**Ixodes ricinus A0A090XDS0, Putative cell adhesion molecule**

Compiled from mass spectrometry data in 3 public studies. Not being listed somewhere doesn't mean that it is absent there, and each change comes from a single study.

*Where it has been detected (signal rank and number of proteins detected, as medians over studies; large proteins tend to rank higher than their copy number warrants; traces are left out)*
  midgut; #380 of 800 (1 study)

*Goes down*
  midgut of Ixodes ricinus nymphs | two days of feeding vs unfed | quantified only in unfed (n=3)
  midgut of Ixodes ricinus nymphs | fully fed vs unfed | quantified only in unfed (n=3)
  midgut of adult female Ixodes ricinus ticks | 3 days of feeding vs unfed | quantified only in Unfed (n=3)
  midgut of adult female Ixodes ricinus ticks | 5 days of feeding vs unfed | quantified only in Unfed (n=3)